Title: Protein abundance in uninfected J774A.1 mouse macrophages

J774A.1 is a mouse macrophage-like cell line widely used to study how phagocytes respond to mycobacteria. These cells were cultured in serum-containing medium without infection and serve as the reference for cells exposed to Mycobacterium smegmatis.

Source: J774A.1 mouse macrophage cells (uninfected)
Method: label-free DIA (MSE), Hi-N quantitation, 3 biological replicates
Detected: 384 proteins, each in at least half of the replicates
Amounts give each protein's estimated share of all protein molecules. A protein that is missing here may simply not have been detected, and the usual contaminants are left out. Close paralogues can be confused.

Actb/Actg1: 120000 ppm; H4c1: 61000 ppm; H3-5/H3c1/H3c2/…: 25000 ppm; Pgam1/Pgam2: 17000 ppm; Coro1a/Coro1c: 14000 ppm; Hsp90ab1: 14000 ppm; H2bc7/H2bc14/H2bc3/…: 12000 ppm; Gapdh: 10000 ppm; Ppia: 10000 ppm; Rack1: 9900 ppm; Ncl: 9900 ppm; Plec: 9800 ppm; H1-3/H1-2/H1-6: 9400 ppm; Rpl4: 8600 ppm; Rpl7a: 7500 ppm; Eef1a1: 7100 ppm; Myh9: 6500 ppm; Tubb5/Tubb1: 6300 ppm, seen in 2 of 3; Pkm: 6300 ppm; Rpl19: 6100 ppm; Ldha: 5900 ppm; H1-5: 5700 ppm; H1-4: 5600 ppm; Rpl10: 5500 ppm; Rpl18a: 5300 ppm; Hspa8: 5300 ppm.
Rps2: 5300 ppm; Rps27a/Ubb/Ubc/…: 5100 ppm; Rplp0: 5000 ppm; Rpl3: 4800 ppm; Rps6: 4800 ppm; Vim/Des/Prph/…: 4800 ppm; Rpl12: 4800 ppm; Rpl18: 4600 ppm; Rps8: 4500 ppm; Lmnb1: 4400 ppm; Rpl5: 4400 ppm; Tkt: 4400 ppm; Rpl9: 4300 ppm; Calr: 4300 ppm; Rpl22: 4300 ppm; Myl12b/Myl9: 4300 ppm; Ddx21: 4200 ppm; Rps3: 4200 ppm; Cfl1: 4200 ppm; Eef2: 4000 ppm; Rps14: 3900 ppm; Canx: 3900 ppm; Rplp2: 3900 ppm; Atp5f1a: 3800 ppm; Rpl7: 3800 ppm; Hspa5: 3800 ppm.
Rpl15: 3600 ppm; Atp5f1b: 3600 ppm; Rac2/Rac1/Rac3: 3500 ppm; Rpl13a: 3500 ppm; Rpl23: 3500 ppm; Rps11: 3400 ppm; Rpl27: 3400 ppm; Atp5pf: 3400 ppm; Rpl13: 3400 ppm; Rps17: 3300 ppm; Hspd1: 3300 ppm; Anxa2: 3300 ppm; Vdac2: 3200 ppm; Atp1a2: 3200 ppm; Rpl8: 3200 ppm; Ssr1: 3200 ppm; Npm1: 3100 ppm; Aprt: 3100 ppm; Pgk1: 3100 ppm; Arpc1b: 3000 ppm; Rpl30: 3000 ppm; Atp1a1/Atp1a3: 3000 ppm; Ddx5: 3000 ppm; Cct5: 2900 ppm; Pa2g4: 2900 ppm; Slc25a5/Slc25a31: 2900 ppm.
Rpl28: 2800 ppm; Hnrnpa1: 2800 ppm; Rps9: 2800 ppm; Uqcrc1: 2800 ppm; Rpl14: 2800 ppm; Rpl31: 2700 ppm; Actr3: 2700 ppm; Vdac1: 2600 ppm; Hsp90aa1: 2600 ppm; Ran/Rasl2-9: 2600 ppm; Sptlc1: 2600 ppm; Tln1: 2500 ppm; Tuba4a/Tuba8: 2500 ppm; Phb1: 2500 ppm; Psmd3: 2500 ppm; Slc25a3: 2500 ppm; Flna: 2500 ppm; Anxa1: 2500 ppm; Rps27/Rps27l: 2500 ppm; Vcp: 2400 ppm; Aco2: 2400 ppm; Srsf3: 2400 ppm; Hsp90b1: 2400 ppm; Msn: 2400 ppm; Rpl23a: 2400 ppm; Clic1: 2400 ppm.
Rps13: 2400 ppm; Eno1: 2400 ppm; Acta1/Acta2/Actg2/…: 2400 ppm; Naca: 2300 ppm; Wdr1: 2300 ppm; Eif3a: 2300 ppm; Anxa5: 2300 ppm; Cntrl: 2300 ppm; Prdx1: 2200 ppm; Psmc2: 2200 ppm; Gnai2: 2200 ppm; Tubb6: 2200 ppm; Actr2: 2200 ppm; Got2: 2200 ppm; Cyb5b: 2100 ppm; Srsf1: 2100 ppm; Hnrnph1/Hnrnph2: 2100 ppm; Rpl35a: 2100 ppm; Ybx1/Ybx3/Ybx2: 2000 ppm; Eif2s3x/Eif2s3y: 2000 ppm; Iap: 2000 ppm; Atp5pd: 2000 ppm; Rps3a: 2000 ppm; Cltc: 2000 ppm; Rpn1: 1900 ppm; Tcp1: 1900 ppm.
Lmna: 1900 ppm; Aldh2: 1900 ppm; Cyb5a: 1900 ppm; Pdia3: 1900 ppm; Iqgap1: 1900 ppm; Cdc37: 1800 ppm; Rpl17: 1800 ppm; Gpr84: 1800 ppm; Lcp1: 1800 ppm; Uqcrc2: 1800 ppm; Srsf2: 1800 ppm; Shmt2: 1800 ppm; Hspa9: 1800 ppm; Cct4: 1800 ppm; Rpn2: 1700 ppm; Sptan1: 1700 ppm; Dnaja2: 1700 ppm; Hnrnpa3: 1700 ppm; Cad: 1700 ppm; Cdk1/Cdk2/Cdk3: 1700 ppm; Atp5po: 1700 ppm; Pgd: 1600 ppm; Rpl21: 1600 ppm; Akr1a1: 1600 ppm; Copb2: 1600 ppm; Ep400: 1600 ppm.
Hmgb2: 1600 ppm; Fbl/Fbll1: 1600 ppm; Mtus2: 1600 ppm; Hnrnpu: 1600 ppm; Eif4a1: 1600 ppm; Anxa4: 1600 ppm; Kalrn: 1600 ppm; P4hb: 1600 ppm; Dhx9: 1600 ppm; Rps16: 1500 ppm; Rpl27a: 1500 ppm; Nup93: 1500 ppm; Msr1: 1500 ppm; Mpeg1: 1500 ppm; Atp5pb: 1500 ppm, seen in 2 of 3; Atp2a1: 1500 ppm; Aldoa: 1500 ppm; Mdh2: 1500 ppm; Pcna: 1500 ppm; Eprs1: 1500 ppm; Ctsd: 1400 ppm; Nap1l1: 1400 ppm; Ywhaz: 1400 ppm; Tuba1c: 1400 ppm; Rps18: 1400 ppm; Hnrnpl: 1400 ppm.
Ptprc: 1400 ppm; Phb2: 1400 ppm; Sema6a: 1400 ppm; Rps20: 1400 ppm, seen in 2 of 3; Uqcrh: 1400 ppm; Mcm5: 1400 ppm; Glud1: 1400 ppm; Ncf2: 1300 ppm; Eif2s2: 1300 ppm; Rpl34: 1300 ppm; Mkln1: 1300 ppm; Rps26: 1300 ppm; Psmc6: 1300 ppm; Fermt3: 1300 ppm; Myh11: 1300 ppm; Nop56: 1300 ppm; Sqstm1: 1300 ppm; Hnrnpa2b1: 1300 ppm; Sec22b: 1200 ppm; Tufm: 1200 ppm; Eif3c: 1200 ppm; Dnm3: 1200 ppm; Vapa: 1200 ppm; Dnaja1: 1200 ppm; Bub3: 1200 ppm; Syncrip: 1200 ppm.
Ctsb: 1200 ppm; Immt: 1200 ppm; Atp2a2: 1200 ppm; Atp5f1c: 1200 ppm; Pla2g4a: 1200 ppm; Rps4x: 1200 ppm; Cyc1: 1200 ppm; Dhx15: 1200 ppm; Rnh1: 1200 ppm; Tfrc: 1200 ppm; Snd1: 1200 ppm; Ywhab: 1100 ppm; Eftud2: 1100 ppm; Pfn1: 1100 ppm; Upf1: 1100 ppm; Dnmt1: 1100 ppm; Bsg: 1100 ppm; Rnps1: 1100 ppm; Pcbp1: 1100 ppm; Rhog/Rhoj: 1100 ppm; Eif3d: 1100 ppm; Myl1/Myl6b: 1100 ppm; Rsl1d1: 1100 ppm; Hspa1b/Hspa1a: 1000 ppm; Ahsa1: 1000 ppm; Timm50: 1000 ppm.
Dync1h1: 1000 ppm; Cct3: 1000 ppm; Gtpbp4: 1000 ppm; Slc38a2: 990 ppm; Actn4: 980 ppm; Rps19: 980 ppm; Psmc3: 970 ppm; Atp2a3: 960 ppm; Suclg2: 950 ppm; Eif4a2: 940 ppm; Usp48: 930 ppm; Mybbp1a: 920 ppm; Mcm2: 920 ppm; Adh5: 910 ppm; Lars1: 910 ppm; Psmc1: 900 ppm; Cct8: 890 ppm; Eif3l: 890 ppm; Cct7: 890 ppm; Myh2: 880 ppm; Septin2: 880 ppm; Eef1akmt1: 880 ppm; Tcirg1: 870 ppm; Mcm7: 860 ppm; Anxa3: 860 ppm; Anxa7: 850 ppm.
Fasn: 850 ppm; Psmc5: 850 ppm; C1qbp: 830 ppm; Psmd2: 830 ppm; Atp2b1: 820 ppm; Ehd1: 820 ppm; Prpf19: 810 ppm; Cse1l: 800 ppm; Dnah3: 790 ppm; Myh10: 790 ppm; Cul5: 780 ppm; Hnrnpf: 780 ppm; Cyb5r1: 780 ppm; Myh4: 780 ppm; Eif4a3: 770 ppm; Pklr: 770 ppm; Rpl22l1: 740 ppm; Blvra: 740 ppm; Cap1: 730 ppm; Ywhae: 730 ppm; Triobp: 730 ppm; Copa: 730 ppm; Abhd12: 730 ppm; Myl6: 730 ppm; Hnrnpd/Hnrnpdl: 720 ppm; Hspa1l: 720 ppm.
Tpt1: 710 ppm; Basp1: 700 ppm; Ddx1: 700 ppm; Hyou1: 700 ppm; Tnpo1: 690 ppm; Abcf1: 680 ppm; Mthfd1l: 680 ppm; Hnrnpm: 670 ppm; Nsun2: 660 ppm; Atp6v1b2/Atp6v1b1: 650 ppm; Hnrnpk: 650 ppm, seen in 2 of 3; Ddx17: 650 ppm; Tars1: 650 ppm; Clic4: 650 ppm; Nsd1: 640 ppm; Chst14: 640 ppm; Tomm6: 630 ppm; Psmd1: 630 ppm; Hdac1: 630 ppm; Eif2s1: 620 ppm; Krt8: 600 ppm; Adss2: 590 ppm; Hspe1: 590 ppm, seen in 2 of 3; Trim28: 580 ppm; Psmc4: 580 ppm; Tmpo: 580 ppm.
Capg: 570 ppm; Mcm3: 560 ppm; Unkl: 560 ppm; Gart: 560 ppm; Dnm2: 550 ppm; Rcc2: 550 ppm, seen in 2 of 3; Atp6v1a: 550 ppm; Cfh: 540 ppm; Cs: 540 ppm; Anxa6: 530 ppm; Znf827: 530 ppm; Idh3b: 520 ppm; Aimp1: 520 ppm; Pcsk6: 520 ppm; Banf1: 520 ppm; Samm50: 500 ppm; Nefm: 500 ppm; Aldh16a1: 500 ppm; Eif3i: 480 ppm; Kif15: 480 ppm; Ankrd36: 480 ppm; Akr1b8: 480 ppm; Csde1: 470 ppm; Ptpn6: 470 ppm; Metap2: 470 ppm; Por: 470 ppm.
Gatm: 450 ppm; Nefh: 440 ppm; Acaa1a: 430 ppm; Sars1: 410 ppm; Slc25a4: 410 ppm; Fh: 400 ppm; Hnrnpc: 400 ppm; Gnai3: 400 ppm; Rpl10l: 390 ppm; Iars1: 380 ppm; Clcc1: 360 ppm; Mthfd1: 330 ppm; Anxa11: 330 ppm; 2010300C02Rik: 330 ppm; Ahnak: 330 ppm; Cd44: 330 ppm; Arhgdia: 320 ppm; Epb41l2: 310 ppm; Actr3b: 310 ppm; Dlst: 290 ppm; Fmnl1: 280 ppm; Skp1: 280 ppm; Erh: 280 ppm; Eef1a2: 280 ppm; Muc2: 280 ppm; Arpc3: 280 ppm.
Dnaaf9: 270 ppm; Rps5: 260 ppm; Nop58: 260 ppm; Srrm1: 250 ppm; Nars1: 240 ppm; Srsf6: 230 ppm; Hk2: 220 ppm; Wdr17: 220 ppm; Ampd3: 210 ppm; Ptcd3: 180 ppm; Cep112: 180 ppm; Myh7/Myh6/Myh3/…: 170 ppm; Hspa2: 140 ppm; Setd2: 140 ppm, seen in 2 of 3; Aldoc: 140 ppm; Gcc2: 140 ppm; Ezr: 130 ppm; Emd: 110 ppm; Tubb4a: 89 ppm; Kif1a: 36 ppm.

Actin, core and linker histones, and ribosomal proteins make up much of the top of the list. Glycolytic enzymes and chaperones are also prominent, as is typical of a cultured cell lysate.